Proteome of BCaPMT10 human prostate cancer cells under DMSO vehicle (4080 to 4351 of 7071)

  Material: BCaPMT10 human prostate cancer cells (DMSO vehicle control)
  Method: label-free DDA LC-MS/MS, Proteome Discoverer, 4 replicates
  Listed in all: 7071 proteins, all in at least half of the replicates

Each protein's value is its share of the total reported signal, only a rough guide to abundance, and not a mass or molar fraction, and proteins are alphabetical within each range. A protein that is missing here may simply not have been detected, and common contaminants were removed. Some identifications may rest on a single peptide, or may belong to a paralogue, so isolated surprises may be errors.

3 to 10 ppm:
  A4GALT Lactosylceramide 4-alpha-galactosyltransferase
  ABCF3 ATP-binding cassette sub-family F member 3
  ABCG8 ATP-binding cassette sub-family G member 8
  ABHD14B Putative protein-lysine deacylase ABHD14B
  ACBD7 Acyl-CoA-binding domain-containing protein 7
  ACCSL Probable inactive 1-aminocyclopropane-1-carboxylate synthase-like protein 2
  ADA Adenosine deaminase
  ADAMTSL4 ADAMTS-like protein 4
  ADRA2B Alpha-2B adrenergic receptor
  AFF4 AF4/FMR2 family member 4
  AHSA2P Putative activator of 90 kDa heat shock protein ATPase homolog 2
  AKR1B15 Aldo-keto reductase family 1 member B15
  AKR7L Aflatoxin B1 aldehyde reductase member 4
  ALDH16A1 Aldehyde dehydrogenase family 16 member A1
  ALG2 Alpha-1,3/1,6-mannosyltransferase ALG2
  AMOT Angiomotin
  ANKRD22 Ankyrin repeat domain-containing protein 22
  AOAH Acyloxyacyl hydrolase
  AOX1 Aldehyde oxidase
  APOBEC3A DNA dC->dU-editing enzyme APOBEC-3A
  ARFIP1 Arfaptin-1
  ARHGEF16 Rho guanine nucleotide exchange factor 16
  ARL2BP ADP-ribosylation factor-like protein 2-binding protein
  ARL6IP4 ADP-ribosylation factor-like protein 6-interacting protein 4
  ATG3 Ubiquitin-like-conjugating enzyme ATG3
  BAIAP2L2 BAR/IMD domain-containing adapter protein 2-like 2
  BAZ2A Bromodomain adjacent to zinc finger domain protein 2A
  BBX HMG box transcription factor BBX
  BICD1 Protein bicaudal D homolog 1
  BID BH3-interacting domain death agonist
  BMERB1 bMERB domain-containing protein 1
  BRMS1L Breast cancer metastasis-suppressor 1-like protein
  CAMK2D Calcium/calmodulin-dependent protein kinase type II subunit delta
  CBX2 Chromobox protein homolog 2
  CCDC124 Coiled-coil domain-containing protein 124
  CCDC141 Coiled-coil domain-containing protein 141
  CCDC170 Coiled-coil domain-containing protein 170
  CCDC187 Coiled-coil domain-containing protein 187
  CCDC51 Mitochondrial potassium channel
  CCDC71L Coiled-coil domain-containing protein 71L
  CCNT1 Cyclin-T1
  CD276 CD276 antigen
  CD40 Tumor necrosis factor receptor superfamily member 5
  CDC25A M-phase inducer phosphatase 1
  CDH6 Cadherin-6
  CDKN2AIP CDKN2A-interacting protein
  CELF2 CUGBP Elav-like family member 2
  CELSR2 Cadherin EGF LAG seven-pass G-type receptor 2
  CEP85 Centrosomal protein of 85 kDa
  CFDP1 Craniofacial development protein 1
  CHMP3 Charged multivesicular body protein 3
  CHMP6 Charged multivesicular body protein 6
  CHST14 Carbohydrate sulfotransferase 14
  CKM Creatine kinase M-type
  CNTN2 Contactin-2
  COL1A1 Collagen alpha-1(I) chain
  COX16 Cytochrome c oxidase assembly protein COX16 homolog, mitochondrial
  CPT1B Carnitine O-palmitoyltransferase 1, muscle isoform
  CRIM1 Cysteine-rich motor neuron 1 protein
  CRLF2 Cytokine receptor-like factor 2
  CSNK1E Casein kinase I isoform epsilon
  CTAGE1 cTAGE family member 2
  CYFIP2 Cytoplasmic FMR1-interacting protein 2
  CYP20A1 Cytochrome P450 20A1
  DCPS m7GpppX diphosphatase
  DDX12P Putative ATP-dependent DNA helicase DDX12
  DDX51 ATP-dependent RNA helicase DDX51
  DEGS1 Sphingolipid delta(4)-desaturase DES1
  DEPDC1 DEP domain-containing protein 1A
  DIPK1A Divergent protein kinase domain 1A
  DKK2 Dickkopf-related protein 2
  DLG5 Disks large homolog 5
  DNAH11 Dynein axonemal heavy chain 11
  DYNLRB1 Dynein light chain roadblock-type 1
  ECT2 Protein ECT2
  EHMT1 Histone-lysine N-methyltransferase EHMT1
  EMC6 ER membrane protein complex subunit 6
  ENO2 Gamma-enolase
  EPB41 Protein 4.1
  EPS8 Epidermal growth factor receptor kinase substrate 8
  EVA1A Protein eva-1 homolog A
  EXOC8 Exocyst complex component 8
  FAM241A Uncharacterized protein FAM241A
  FAM25G Protein FAM25G
  FAM83F Protein FAM83F
  FAT3 Protocadherin Fat 3
  FBXL18 F-box/LRR-repeat protein 18
  FHL2 Four and a half LIM domains protein 2
  FKBP15 FK506-binding protein 15
  FKBP1A Peptidyl-prolyl cis-trans isomerase FKBP1A
  FLAD1 FAD synthase
  FMNL2 Formin-like protein 2
  FNBP4 Formin-binding protein 4
  FNDC8 Fibronectin type III domain-containing protein 8
  FOXL2 Forkhead box protein L2
  FUCA1 Tissue alpha-L-fucosidase
  GBE1 1,4-alpha-glucan-branching enzyme
  GCA Grancalcin
  GFUS GDP-L-fucose synthase
  GIGYF2 GRB10-interacting GYF protein 2
  GINS4 DNA replication complex GINS protein SLD5
  GMPPA Mannose-1-phosphate guanylyltransferase regulatory subunit alpha
  GNA13 Guanine nucleotide-binding protein subunit alpha-13
  GPATCH11 G patch domain-containing protein 11
  GPRASP2 G-protein coupled receptor-associated sorting protein 2
  GPT Alanine aminotransferase 1
  GSTM1 Glutathione S-transferase Mu 1
  GTF2A1 Transcription initiation factor IIA subunit 1
  HINT1 Adenosine 5'-monophosphoramidase HINT1
  HMGN3 High mobility group nucleosome-binding domain-containing protein 3
  HPF1 Histone PARylation factor 1
  HTRA2 Serine protease HTRA2, mitochondrial
  HYPK Huntingtin-interacting protein K
  IL9 Interleukin-9
  ILK Scaffold protein ILK
  INPP4A Inositol polyphosphate-4-phosphatase type I A
  INTS9 Integrator complex subunit 9
  ISOC1 Isochorismatase domain-containing protein 1
  JAKMIP3 Janus kinase and microtubule-interacting protein 3
  KIF14 Kinesin-like protein KIF14
  KIF27 Kinesin-like protein KIF27
  KLHL34 Kelch-like protein 34
  KNOP1 Lysine-rich nucleolar protein 1
  KYAT3 Kynurenine--oxoglutarate transaminase 3
  LAMB4 Laminin subunit beta-4
  LMTK3 Serine/threonine-protein kinase LMTK3
  LRRC28 Leucine-rich repeat-containing protein 28
  MANBAL Protein MANBAL
  MAP2K3 Dual specificity mitogen-activated protein kinase kinase 3
  MAX Protein max
  MED23 Mediator of RNA polymerase II transcription subunit 23
  MFF Mitochondrial fission factor
  MFSD10 Major facilitator superfamily domain-containing protein 10
  MICAL2 [F-actin]-monooxygenase MICAL2
  MICB MHC class I polypeptide-related sequence B
  MIEF1 Mitochondrial ribosome and complex I assembly factor AltMIEF1
  MIS12 Protein MIS12 homolog
  MOB3A MOB kinase activator 3A
  MPRIP Myosin phosphatase Rho-interacting protein
  MRPL35 Large ribosomal subunit protein bL35m
  MT-ND3 NADH-ubiquinone oxidoreductase chain 3
  MTHFD2L Bifunctional methylenetetrahydrofolate dehydrogenase/cyclohydrolase 2, mitochondrial
  MTTP Microsomal triglyceride transfer protein large subunit
  MVD Diphosphomevalonate decarboxylase
  MYH1 Myosin-1
  MYH2 Myosin-2
  MYO1F Unconventional myosin-If
  MYO3A Myosin-IIIa
  MYO5A Unconventional myosin-Va
  NADSYN1 Glutamine-dependent NAD(+) synthetase
  NAGA Alpha-N-acetylgalactosaminidase
  NAPRT Nicotinate phosphoribosyltransferase
  NAPSA Napsin-A
  NBL1 Neuroblastoma suppressor of tumorigenicity 1
  NEDD8 Ubiquitin-like protein NEDD8
  NELFA Negative elongation factor A
  NES Nestin
  NFRKB Nuclear factor related to kappa-B-binding protein
  NIT1 Deaminated glutathione amidase
  NKX2-3 Homeobox protein Nkx-2.3
  NLRC3 NLR family CARD domain-containing protein 3
  NRK Nik-related protein kinase
  NT5DC1 5'-nucleotidase domain-containing protein 1
  OAF Out at first protein homolog
  OCLN Occludin
  OR10C1 Olfactory receptor 10C1
  OR2F2 Olfactory receptor 2F2
  ORC2 Origin recognition complex subunit 2
  ORC4 Origin recognition complex subunit 4
  ORMDL1 ORM1-like protein 1
  OXSM 3-oxoacyl-[acyl-carrier-protein] synthase, mitochondrial
  PATJ InaD-like protein
  PBDC1 Protein PBDC1
  PCCA Propionyl-CoA carboxylase alpha chain, mitochondrial
  PCNT Pericentrin
  PEF1 Peflin
  PHLDA1 Pleckstrin homology-like domain family A member 1
  PIAS1 E3 SUMO-protein ligase PIAS1
  PLEKHA2 Pleckstrin homology domain-containing family A member 2
  PNPO Pyridoxine-5'-phosphate oxidase
  POGLUT1 Protein O-glucosyltransferase 1
  PPCS Phosphopantothenate--cysteine ligase
  PPID Peptidyl-prolyl cis-trans isomerase D
  PPP5C Serine/threonine-protein phosphatase 5
  PRKACA cAMP-dependent protein kinase catalytic subunit alpha
  PRMT8 Protein arginine N-methyltransferase 8
  PTPA Serine/threonine-protein phosphatase 2A activator
  PTRH1 Peptidyl-tRNA hydrolase
  PURA Transcriptional activator protein Pur-alpha
  QRSL1 Glutamyl-tRNA(Gln) amidotransferase subunit A, mitochondrial
  RAB3GAP2 Rab3 GTPase-activating protein non-catalytic subunit
  RAB6D Ras-related protein Rab-6D
  RASSF1 Ras association domain-containing protein 1
  RBFOX3 RNA binding protein fox-1 homolog 3
  RFT1 Man(5)GlcNAc(2)-PP-dolichol translocation protein RFT1
  RIOX1 Ribosomal oxygenase 1
  RNF2 E3 ubiquitin-protein ligase RING2
  ROCK1 Rho-associated protein kinase 1
  RPP40 Ribonuclease P protein subunit p40
  RUFY2 RUN and FYVE domain-containing protein 2
  RUNDC1 RUN domain-containing protein 1
  RUNDC3A RUN domain-containing protein 3A
  SCD5 Stearoyl-CoA desaturase 5
  SCRN2 Secernin-2
  SDK2 Protein sidekick-2
  SEPHS1 Selenide, water dikinase 1
  SFXN2 Sideroflexin-2
  SLC16A3 Monocarboxylate transporter 4
  SLC30A1 Proton-coupled zinc antiporter SLC30A1
  SLC31A1 High affinity copper uptake protein 1
  SMAD3 Mothers against decapentaplegic homolog 3
  SNCG Gamma-synuclein
  SNX12 Sorting nexin-12
  SNX3 Sorting nexin-3
  SPAG1 Sperm-associated antigen 1
  SPATA31A7 Spermatogenesis-associated protein 31A7
  SRGAP1 SLIT-ROBO Rho GTPase-activating protein 1
  SRSF8 Serine/arginine-rich splicing factor 8
  STAG1 Cohesin subunit SA-1
  STX1A Syntaxin-1A
  STX5 Syntaxin-5
  SUZ12 Polycomb protein SUZ12
  SYN3 Synapsin-3
  TANGO2 Transport and Golgi organization protein 2 homolog
  TBC1D1 TBC1 domain family member 1
  TEAD1 Transcriptional enhancer factor TEF-1
  TELO2 Telomere length regulation protein TEL2 homolog
  TET2 Methylcytosine dioxygenase TET2
  TEX264 Testis-expressed protein 264
  TFIP11 Tuftelin-interacting protein 11
  THOC7 THO complex subunit 7
  TIMP2 Metalloproteinase inhibitor 2
  TLK1 Serine/threonine-protein kinase tousled-like 1
  TMEM232 Transmembrane protein 232
  TMEM263 Transmembrane protein 263
  TMEM30B Cell cycle control protein 50B
  TMEM38B Trimeric intracellular cation channel type B
  TMEM64 Transmembrane protein 64
  TMF1 TATA element modulatory factor
  TNFAIP2 Tumor necrosis factor alpha-induced protein 2
  TNFRSF10A Tumor necrosis factor receptor superfamily member 10A
  TNFRSF12A Tumor necrosis factor receptor superfamily member 12A
  TNRC6A Trinucleotide repeat-containing gene 6A protein
  TPT1P8 Putative translationally-controlled tumor protein-like protein TPT1P8
  TRADD Tumor necrosis factor receptor type 1-associated DEATH domain protein
  TRAFD1 TRAF-type zinc finger domain-containing protein 1
  TRAPPC2L Trafficking protein particle complex subunit 2-like protein
  TSPY1 Testis-specific Y-encoded protein 1
  TTC1 Tetratricopeptide repeat protein 1
  TTC28 Tetratricopeptide repeat protein 28
  TUBGCP2 Gamma-tubulin complex component 2
  UBE2E2 Ubiquitin-conjugating enzyme E2 E2
  UBE2G2 Ubiquitin-conjugating enzyme E2 G2
  UGGT2 UDP-glucose:glycoprotein glucosyltransferase 2
  URB2 Unhealthy ribosome biogenesis protein 2 homolog
  UROD Uroporphyrinogen decarboxylase
  UTP11 Probable U3 small nucleolar RNA-associated protein 11
  VAC14 Protein VAC14 homolog
  VASP Vasodilator-stimulated phosphoprotein
  WDR55 WD repeat-containing protein 55
  XPNPEP3 Xaa-Pro aminopeptidase 3
  ZCCHC8 Zinc finger CCHC domain-containing protein 8
  ZFHX3 Zinc finger homeobox protein 3
  ZMYM3 Zinc finger MYM-type protein 3
  ZNF121 Zinc finger protein 121
  ZNF251 Zinc finger protein 251
  ZNF491 Zinc finger protein 491
  ZNF608 Zinc finger protein 608
  ZNF611 Zinc finger protein 611
  ZNF622 Cytoplasmic 60S subunit biogenesis factor ZNF622
  ZNRD2 Protein ZNRD2
  ZSWIM9 Uncharacterized protein ZSWIM9